**gap-1 (Glyceraldehyde-3-phosphate dehydrogenase), Pseudomonas putida**

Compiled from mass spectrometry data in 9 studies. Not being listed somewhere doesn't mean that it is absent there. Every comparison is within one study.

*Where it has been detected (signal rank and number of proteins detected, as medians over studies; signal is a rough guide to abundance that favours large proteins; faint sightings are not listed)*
cultured cells; rank 93 of 1900 (9 studies, middle half 67 to 170)

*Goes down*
acetate vs glucose as carbon source, in Pseudomonas putida KT2440 wild-type strain cultures: 3.9× (n=3)
glucose with acetate vs glucose alone, in Pseudomonas putida KT2440 wild-type strain cultures: 1.8× (n=3)
1 g/L isoprenol vs glucose, in Pseudomonas putida KT2440 wild-type cells carrying plasmid pTE518: 1.6× (n=2)
CRISPRi of PP_0812, PP_0815 vs control strain, in Pseudomonas putida KT2440 isoprenol-producing CRISPRi strains: 1.9× (n=3)